# NEC2 Nuclear egress protein 2 in Human cytomegalovirus [Q6SW81]

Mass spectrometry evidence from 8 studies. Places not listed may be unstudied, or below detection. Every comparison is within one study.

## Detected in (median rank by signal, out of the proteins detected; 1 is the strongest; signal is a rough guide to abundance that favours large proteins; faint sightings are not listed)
- HFFF2 cells (Homo sapiens with Human betaherpesvirus 5): no. 190 of 6800 (1 study)
- fibroblasts (Homo sapiens with human cytomegalovirus): no. 680 of 6600 (1 study)
- HFFF-TERT fibroblasts (Homo sapiens with Human betaherpesvirus 5): no. 1900 of 7000 (2 studies, 680 to 3100)
- HFFF-TERT fibroblasts (Homo sapiens with human cytomegalovirus): no. 4000 of 5800 (1 study)

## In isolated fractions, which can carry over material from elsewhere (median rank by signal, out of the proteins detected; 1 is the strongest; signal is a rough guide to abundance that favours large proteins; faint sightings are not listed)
- HF-TERT fibroblasts, cell surface (Homo sapiens with human cytomegalovirus): no. 240 of 1700 (1 study)
- virions (Human betaherpesvirus 5 with Homo sapiens): no. 390 of 2300 (2 studies, 260 to 510)